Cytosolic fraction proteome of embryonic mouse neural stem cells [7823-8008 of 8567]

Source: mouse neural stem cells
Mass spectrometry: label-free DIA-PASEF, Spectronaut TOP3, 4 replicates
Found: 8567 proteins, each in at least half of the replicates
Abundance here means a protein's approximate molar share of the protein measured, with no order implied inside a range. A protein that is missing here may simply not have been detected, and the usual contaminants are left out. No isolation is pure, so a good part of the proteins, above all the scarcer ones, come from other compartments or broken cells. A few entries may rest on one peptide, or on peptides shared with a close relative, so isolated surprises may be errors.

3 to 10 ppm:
Multidrug resistance-associated protein 1 (Abcc1) [O35379]: usual location: cell membrane and basolateral cell membrane; Alpha/beta hydrolase domain-containing protein 17A (Abhd17a) [Q99JW1]: usual location: cell membrane and endosome membrane; Tartrate-resistant acid phosphatase type 5 (Acp5) [Q05117]: usual location: lysosome; Long-chain-fatty-acid--CoA ligase 1 (Acsl1) [P41216]: usual location: mitochondrion and peroxisome; Activin receptor type-1B (Acvr1b) [Q61271]: usual location: cell membrane; Adhesion G protein-coupled receptor E5 (Adgre5) [Q9Z0M6]: usual location: cell membrane and secreted; Ankyrin repeat and SAM domain-containing protein 3 (Anks3) [Q9CZK6]: usual location: cell projection and cilium; Anthrax toxin receptor 1 (Antxr1) [Q9CZ52]: usual location: cell membrane and cell projection; Annexin A1 (Anxa1) [P10107]: usual location: nucleus and cytoplasm; ADP-ribosylation factor-like protein 10 (Arl10) [Q9QXJ4]; ADP-ribosylation factor-like protein 13B (Arl13b) [Q640N2]: usual location: cell projection and cilium membrane; Single-strand DNA endonuclease ASTE1 (Aste1) [Q8BIR2]; Cyclic AMP-dependent transcription factor ATF-7 (Atf7) [Q8R0S1]: usual location: nucleus and nucleoplasm; Beclin 1-associated autophagy-related key regulator (Atg14) [Q8CDJ3]: usual location: cytoplasm and endoplasmic reticulum.
Plasma membrane calcium-transporting ATPase 4 (Atp2b4) [Q6Q477]: usual location: membrane and cell projection; V-type proton ATPase subunit E 2 (Atp6v1e2) [Q9D593]; N-acetyl-beta-glucosaminyl-glycoprotein 4-beta-N-acetylgalactosaminyltransferase 1 (B4galnt4) [Q766D5]: usual location: Golgi; Beta-1,4-galactosyltransferase 4 (B4galt4) [Q9JJ04]: usual location: Golgi and secreted; BRCA1-associated RING domain protein 1 (Bard1) [O70445]: usual location: nucleus and cytoplasm; Voltage-dependent calcium channel subunit alpha-2/delta-2 (Cacna2d2) [Q6PHS9]: usual location: membrane; Calcium/calmodulin-dependent protein kinase type 1D (Camk1d) [Q8BW96]: usual location: cytoplasm and nucleus; N-acetylneuraminate (7)9-O-acetyltransferase (Casd1) [Q7TN73]: usual location: Golgi; CASP8-associated protein 2 (Casp8ap2) [Q9WUF3]: usual location: cytoplasm and nucleus; Caveolae-associated protein 1 (Cavin1) [O54724]: usual location: membrane and caveola; Coiled-coil domain-containing protein 14 (Ccdc14) [Q8K2J4]: usual location: cytoplasm and cytoskeleton; Coiled-coil domain-containing protein 18 (Ccdc18) [Q640L5]: usual location: cytoplasm and cytoskeleton; Cyclin-dependent kinase 20 (Cdk20) [Q9JHU3]: usual location: nucleus and cytoplasm; Chromatin remodeling regulator CECR2 (Cecr2) [E9Q2Z1]: usual location: nucleus.
Centrosomal protein of 164 kDa (Cep164) [Q5DU05]: usual location: cytoplasm and cytoskeleton; Ceramide synthase 6 (Cers6) [Q8C172]: usual location: endoplasmic reticulum; Coiled-coil-helix-coiled-coil-helix domain-containing protein 5 (Chchd5) [Q9CQP3]: usual location: mitochondrion; Carbohydrate sulfotransferase 2 (Chst2) [Q80WV3]: usual location: Golgi; Clusterin (Clu) [Q06890]: usual location: secreted and nucleus; Cytochrome c oxidase assembly factor 6 homolog (Coa6) [Q8BGD8]: usual location: mitochondrion; Ciliogenesis and planar polarity effector 1 (Cplane1) [Q8CE72]: usual location: membrane and cell projection; Dipeptidyl peptidase 1 (Ctsc) [P97821]: usual location: lysosome; DDB1- and CUL4-associated factor 17 (Dcaf17) [Q3TUL7]: usual location: membrane and nucleus; DCN1-like protein 3 (Dcun1d3) [Q8K0V2]: usual location: cell membrane and cytoplasm; Phospholipase DDHD1 (Ddhd1) [Q80YA3]: usual location: cytoplasm; Diacylglycerol kinase epsilon (Dgke) [Q9R1C6]: usual location: membrane and cytoplasm; DnaJ homolog subfamily A member 4 (Dnaja4) [Q9JMC3]: usual location: membrane; DnaJ homolog subfamily C member 15 (Dnajc15) [Q78YY6]: usual location: mitochondrion.
Delta and Notch-like epidermal growth factor-related receptor (Dner) [Q8JZM4]: usual location: cell membrane; Dedicator of cytokinesis protein 2 (Dock2) [Q8C3J5]: usual location: endomembrane system and cytoplasm; Cell adhesion molecule DSCAM (Dscam) [Q9ERC8]: usual location: cell membrane and cell projection; Segment polarity protein dishevelled homolog DVL-1 (Dvl1) [P51141]: usual location: cell membrane and cytoplasm; Dual specificity tyrosine-phosphorylation-regulated kinase 2 (Dyrk2) [Q5U4C9]: usual location: cytoplasm and nucleus; Receptor-binding cancer antigen expressed on SiSo cells (Ebag9) [Q9D0V7]: usual location: Golgi; Eukaryotic translation initiation factor 2-alpha kinase 3 (Eif2ak3) [Q9Z2B5]: usual location: endoplasmic reticulum; Ewing's tumor-associated antigen 1 homolog (Etaa1) [Q5SVT3]: usual location: nucleus; ETS translocation variant 3 (Etv3) [Q8R4Z4]: usual location: nucleus; Proteinase-activated receptor 1 (F2r) [P30558]: usual location: cell membrane; Protein FAM234A (Fam234a) [Q8C0Z1]: usual location: membrane; Protein FAM53B (Fam53b) [Q8BGR5]: usual location: nucleus; Fibrillin-1 (Fbn1) [Q61554]: usual location: secreted and extracellular space; F-box/LRR-repeat protein 7 (Fbxl7) [Q5BJ29]: usual location: cytoplasm and cytoskeleton.
F-box only protein 31 (Fbxo31) [Q3TQF0]: usual location: cytoplasm and cytoskeleton; Peptidyl-prolyl cis-trans isomerase FKBP14 (Fkbp14) [P59024]: usual location: endoplasmic reticulum; Formin-2 (Fmn2) [Q9JL04]: usual location: cytoplasm and cytoskeleton; Forkhead box protein N3 (Foxn3) [Q499D0]: usual location: nucleus; FAD-dependent oxidoreductase domain-containing protein 2 (Foxred2) [Q3USW5]: usual location: endoplasmic reticulum; 4-galactosyl-N-acetylglucosaminide 3-alpha-L-fucosyltransferase 9 (Fut9) [O88819]: usual location: Golgi; Gamma-aminobutyric acid type B receptor subunit 1 (Gabbr1) [Q9WV18]: usual location: cell membrane and postsynaptic cell membrane; GAS2-like protein 1 (Gas2l1) [Q8JZP9]: usual location: cytoplasm and cytoskeleton; Gap junction gamma-1 protein (Gjc1) [P28229]: usual location: cell membrane and cell junction; Germ cell-less protein-like 1 (Gmcl1) [Q920G9]: usual location: nucleus; Glutamate receptor ionotropic, delta-2 (Grid2) [Q61625]: usual location: postsynaptic cell membrane; G protein-coupled receptor kinase 5 (Grk5) [Q8VEB1]: usual location: cytoplasm and nucleus; Histidine ammonia-lyase (Hal) [P35492]; Heme-binding protein 1 (Hebp1) [Q9R257]: usual location: cytoplasm.
Heme-binding protein 2 (Hebp2) [Q9WU63]: usual location: cytoplasm and mitochondrion; Homocysteine-responsive endoplasmic reticulum-resident ubiquitin-like domain member 2 protein (Herpud2) [Q9JJC9]: usual location: membrane; Histamine N-methyltransferase (Hnmt) [Q91VF2]: usual location: cytoplasm; Heparan-sulfate 6-O-sulfotransferase 1 (Hs6st1) [Q9QYK5]: usual location: membrane; Probable gluconokinase (Idnk) [Q8R0J8]; Inhibitor of nuclear factor kappa-B kinase-interacting protein (Ikbip) [Q9DBZ1]: usual location: endoplasmic reticulum; Inhibitor of growth protein 2 (Ing2) [Q9ESK4]: usual location: nucleus; Inositol polyphosphate multikinase (Ipmk) [Q7TT16]: usual location: nucleus; Interleukin-1 receptor-associated kinase 1-binding protein 1 (Irak1bp1) [Q9ESJ7]: usual location: cytoplasm and nucleus; Interleukin-1 receptor-associated kinase 4 (Irak4) [Q8R4K2]: usual location: cytoplasm; Insulin receptor substrate 2 (Irs2) [P81122]: usual location: cytoplasm and cytosol; Integrin alpha-9 (Itga9) [B8JK39]: usual location: membrane; Protein jagged-1 (Jag1) [Q9QXX0]: usual location: membrane and cell membrane; KAT8 regulatory NSL complex subunit 3 (Kansl3) [A2RSY1]: usual location: nucleus and mitochondrion.
Vascular endothelial growth factor receptor 2 (Kdr) [P35918]: usual location: cell junction and endoplasmic reticulum; Uncharacterized protein KIAA0513 (Kiaa0513) [Q8R0A7]; KICSTOR subunit 2 (Kics2) [Q6P1I3]: usual location: lysosome; Kinesin-like protein KIF16B (Kif16b) [B1AVY7]: usual location: cytoplasm and cytoskeleton; Krueppel-like factor 3 (Klf3) [Q60980]: usual location: nucleus; Dolichyl-diphosphooligosaccharide--protein glycosyltransferase subunit KCP2 (Krtcap2) [Q5RL79]: usual location: endoplasmic reticulum; Lethal(3)malignant brain tumor-like protein 2 (L3mbtl2) [P59178]: usual location: nucleus; Lethal(3)malignant brain tumor-like protein 3 (L3mbtl3) [Q8BLB7]: usual location: nucleus; Low-density lipoprotein receptor-related protein 6 (Lrp6) [O88572]: usual location: cell membrane and endoplasmic reticulum; Leucine-rich repeat-containing protein 34 (Lrrc34) [Q9DAM1]: usual location: nucleus and nucleolus; Epididymis-specific alpha-mannosidase (Man2b2) [O54782]: usual location: secreted; Glycoprotein endo-alpha-1,2-mannosidase (Manea) [Q6NXH2]: usual location: Golgi; Microfibril-associated glycoprotein 3 (Mfap3) [Q922T2]: usual location: cell membrane; Alpha-1,3-mannosyl-glycoprotein 2-beta-N-acetylglucosaminyltransferase (Mgat1) [P27808]: usual location: Golgi and cytoplasm.
Mirror-image polydactyly gene 1 protein homolog (Mipol1) [Q9D9F8]; MAP kinase-interacting serine/threonine-protein kinase 2 (Mknk2) [Q8CDB0]: usual location: cytoplasm and nucleus; 72 kDa type IV collagenase (Mmp2) [P33434]: usual location: secreted and extracellular space; Peptide chain release factor 1, mitochondrial (Mtrf1) [Q8K126]: usual location: mitochondrion; Myelin transcription factor 1 (Myt1) [Q8CFC2]: usual location: nucleus; NGFI-A-binding protein 2 (Nab2) [Q61127]: usual location: nucleus; Nck-associated protein 5-like (Nckap5l) [Q6GQX2]: usual location: cytoplasm and cytoskeleton; NHS-like protein 2 (Nhsl2) [B1AXH1]; Putative monooxygenase p33MONOX (P33monox) [Q9DBN4]: usual location: cytoplasm; Prolyl 3-hydroxylase 2 (P3h2) [Q8CG71]: usual location: endoplasmic reticulum and sarcoplasmic reticulum; Protein kinase C and casein kinase substrate in neurons protein 1 (Pacsin1) [Q61644]: usual location: cytoplasm and cell projection; Phosphoprotein associated with glycosphingolipid-enriched microdomains 1 (Pag1) [Q3U1F9]: usual location: cell membrane; Palmdelphin (Palmd) [Q9JHU2]: usual location: cytoplasm and cell projection; Partitioning defective 6 homolog alpha (Pard6a) [Q9Z101]: usual location: cytoplasm and cell membrane.
Pre-B-cell leukemia transcription factor-interacting protein 1 (Pbxip1) [Q3TVI8]: usual location: cytoplasm and cytoskeleton; Pecanex-like protein 3 (Pcnx3) [Q8VI59]: usual location: membrane; All trans-polyprenyl-diphosphate synthase PDSS2 (Pdss2) [Q33DR3]: usual location: mitochondrion; Platelet endothelial cell adhesion molecule (Pecam1) [Q08481]: usual location: cell membrane and membrane raft; PiggyBac transposable element-derived protein 5 (Pgbd5) [D3YZI9]: usual location: nucleus; PHD finger protein 20 (Phf20) [Q8BLG0]: usual location: nucleus; Protein O-glucosyltransferase 3 (Poglut3) [G5E897]: usual location: endoplasmic reticulum; DNA polymerase theta (Polq) [Q8CGS6]: usual location: nucleus and chromosome; Protein O-mannosyl-transferase 1 (Pomt1) [Q8R2R1]: usual location: endoplasmic reticulum; Apoptosis-stimulating of p53 protein 1 (Ppp1r13b) [Q62415]: usual location: cytoplasm and nucleus; Protein phosphatase 1 regulatory subunit 14C (Ppp1r14c) [Q8R4S0]: usual location: endomembrane system; Protein tyrosine phosphatase domain-containing protein 1 (Ptpdc1) [Q6NZK8]; Receptor-type tyrosine-protein phosphatase delta (Ptprd) [Q64487]: usual location: membrane; Apoptosis-associated speck-like protein containing a CARD (Pycard) [Q9EPB4]: usual location: cytoplasm and inflammasome.
Ribonucleoprotein PTB-binding 2 (Raver2) [Q7TPD6]: usual location: nucleus and cytoplasm; Regulator of chromosome condensation (Rcc1) [Q8VE37]: usual location: nucleus and chromosome; Regulator of G-protein signaling 10 (Rgs10) [Q9CQE5]: usual location: cytoplasm and cytosol; Rhomboid domain-containing protein 2 (Rhbdd2) [Q8VEK2]: usual location: Golgi; E3 ubiquitin-protein transferase RMND5B (Rmnd5b) [Q91YQ7]: usual location: cytoplasm and cytosol; E3 ubiquitin-protein ligase RNF130 (Rnf130) [Q8VEM1]: usual location: membrane and cytoplasm; E3 ubiquitin ligase Rnf157 (Rnf157) [Q3TEL6]: usual location: cytoplasm; RING finger and transmembrane domain-containing protein 2 (Rnft2) [Q3UF64]: usual location: membrane; Retrotransposon Gag-like protein 5 (Rtl5) [Q5DTT4]; RING1 and YY1-binding protein (Rybp) [Q8CCI5]: usual location: nucleus and cytoplasm; Vesicle-trafficking protein SEC22a (Sec22a) [Q8BH47]: usual location: endoplasmic reticulum; Semaphorin-4G (Sema4g) [Q9WUH7]: usual location: cell membrane; Semaphorin-7A (Sema7a) [Q9QUR8]: usual location: cell membrane; Sestrin-1 (Sesn1) [P58006]: usual location: nucleus and cytoplasm.
Shugoshin 2A (Sgo2a) [Q7TSY8]: usual location: nucleus and chromosome; Sphingosine-1-phosphate phosphatase 1 (Sgpp1) [Q9JI99]: usual location: endoplasmic reticulum and cell membrane; Small G protein signaling modulator 3 (Sgsm3) [Q8VCZ6]: usual location: cytoplasm; SHC-transforming protein 3 (Shc3) [Q61120]; Long-chain fatty acid transport protein 6 (Slc27a6) [E9Q9W4]: usual location: cell membrane and sarcolemma; Solute carrier family 35 member B1 (Slc35b1) [P97858]: usual location: endoplasmic reticulum; Neutral amino acid transporter 9 (Slc38a9) [Q8BGD6]: usual location: lysosome and late endosome membrane; Sarcolemmal membrane-associated protein (Slmap) [Q3URD3]: usual location: cell membrane and sarcolemma; Cyclic GMP-AMP phosphodiesterase SMPDL3A (Smpdl3a) [P70158]: usual location: secreted; snRNA-activating protein complex subunit 3 (Snapc3) [Q9D2C9]: usual location: nucleus; U11/U12 small nuclear ribonucleoprotein 35 kDa protein (Snrnp35) [Q9D384]: usual location: nucleus; SRR1-like protein (Srrd) [Q8K2M3]: usual location: cytoplasm; Protein SSXT (Ss18) [Q62280]: usual location: nucleus; Stabilin-1 (Stab1) [Q8R4Y4]: usual location: membrane.
Stromal interaction molecule 1 (Stim1) [P70302]: usual location: cell membrane and endoplasmic reticulum; Serine/threonine-protein kinase 35 (Stk35) [Q80ZW0]: usual location: nucleus and nucleolus; Transcriptional protein SWT1 (Swt1) [Q9DBQ9]; Synapsin-2 (Syn2) [Q64332]: usual location: synapse; Transcriptional adapter 2-alpha (Tada2a) [Q8CHV6]: usual location: nucleus and chromosome; Transcriptional enhancer factor TEF-1 (Tead1) [P30051]: usual location: nucleus; Transcription factor AP-2 gamma (Tfap2c) [Q61312]: usual location: nucleus; Transforming growth factor beta-1-induced transcript 1 protein (Tgfb1i1) [Q62219]: usual location: cell junction and focal adhesion; Thrombospondin type-1 domain-containing protein 7B (Thsd7b) [Q6P4U0]: usual location: membrane; Transmembrane channel-like protein 3 (Tmc3) [Q7TQ69]: usual location: membrane; Transmembrane emp24 domain-containing protein 3 (Tmed3) [Q78IS1]: usual location: endoplasmic reticulum and Golgi; E3 ubiquitin-protein ligase TM129 (Tmem129) [Q8K304]: usual location: endoplasmic reticulum; Transmembrane protein 242 (Tmem242) [Q8VCR3]: usual location: mitochondrion; Tumor protein D53 (Tpd52l1) [O54818].
Protein-tyrosine sulfotransferase 1 (Tpst1) [O70281]: usual location: Golgi; E3 ubiquitin-protein ligase TRAIP (Traip) [Q8VIG6]: usual location: nucleus and nucleoplasm; Tastin (Troap) [B7ZNG4]: usual location: cytoplasm; Tetratricopeptide repeat protein 32 (Ttc32) [Q9DAC7]; RING finger protein 37 (Ubox5) [Q925F4]: usual location: nucleus; Ubiquitin carboxyl-terminal hydrolase 12 (Usp12) [Q9D9M2]: usual location: nucleus and cytoplasm; Ubiquitin carboxyl-terminal hydrolase 36 (Usp36) [B1AQJ2]: usual location: nucleus and nucleolus; Ubiquitin carboxyl-terminal hydrolase 49 (Usp49) [Q6P9L4]: usual location: nucleus and cytoplasm; UDP-glucuronic acid decarboxylase 1 (Uxs1) [Q91XL3]: usual location: Golgi; Xylosyltransferase 1 (Xylt1) [Q811B1]: usual location: Golgi; Carbohydrate deacetylase (Ydjc) [Q14BV6]; Zinc finger protein 1 (Zfp1) [P08042]: usual location: nucleus; mRNA decay activator protein ZFP36L2 (Zfp36l2) [P23949]: usual location: nucleus and cytoplasm; Zinc finger protein 445 (Znf445) [Q8R2V3]: usual location: nucleus.
Zinc finger protein 518B (Znf518b) [B2RRE4]: usual location: nucleus; Zinc finger protein 536 (Znf536) [Q8K083]: usual location: nucleus; Zinc finger protein 592 (Znf592) [Q8BHZ4]: usual location: nucleus; Zinc finger protein 703 (Znf703) [P0CL69]: usual location: nucleus and cytoplasm.